# UTP3, UTP3 small subunit processome component in Sus scrofa [A0A4X1TAU9]

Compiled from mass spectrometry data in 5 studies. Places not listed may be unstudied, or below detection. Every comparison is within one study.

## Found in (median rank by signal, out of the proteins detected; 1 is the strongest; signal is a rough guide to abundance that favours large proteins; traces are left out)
pancreatic ductal organoids | #2200 of 8300 (1 study)
jejunum | #2400 of 3500 (1 study)
liver | #3100 of 5600 (1 study)
longissimus dorsi muscle | #3000 of 5100 (1 study)
anterior pituitary cells | #4400 of 6400 (1 study)

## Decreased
6 months vs 0 months old, small-body Lijiang pigs — longissimus dorsi muscle of small-body Lijiang pigs — quantified only in small 0 mo (n=3)